**Bos taurus ANKRD44, Ankyrin repeat domain 44**

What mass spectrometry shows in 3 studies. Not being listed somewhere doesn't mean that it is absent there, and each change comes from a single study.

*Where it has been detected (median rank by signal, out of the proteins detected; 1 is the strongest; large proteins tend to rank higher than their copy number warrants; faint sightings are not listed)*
• peripheral blood lymphocytes; rank 980 of 1900 (1 study)
• kidney; rank 2400 of 5200 (1 study)
• granulosa cells; rank 2700 of 4100 (1 study)